Title: Salmonella enterica elaB – conserved hypothetical protein [FQ312003.1_prot_CBW18382.1_2288]

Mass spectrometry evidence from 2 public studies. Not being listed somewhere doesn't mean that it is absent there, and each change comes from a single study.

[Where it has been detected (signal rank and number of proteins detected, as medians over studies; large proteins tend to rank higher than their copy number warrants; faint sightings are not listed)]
cultured cells	rank 630 of 1600 (2 studies, 440 to 820)

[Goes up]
1 mM indole vs mock — Salmonella enterica serovar Typhimurium SL1344 cultures grown in LB 0.3 M NaCl for 4 h — 1.3-fold (n=4)
1 mM 3-methylindole vs mock — Salmonella enterica serovar Typhimurium SL1344 cultures grown in LB 0.3 M NaCl for 4 h — 1.3-fold (n=4)
1 mM 6-methylindole vs mock — Salmonella enterica serovar Typhimurium SL1344 cultures grown in LB 0.3 M NaCl for 4 h — 1.5-fold (n=4)
1 mM 7-methylindole vs mock — Salmonella enterica serovar Typhimurium SL1344 cultures grown in LB 0.3 M NaCl for 4 h — 1.5-fold (n=4)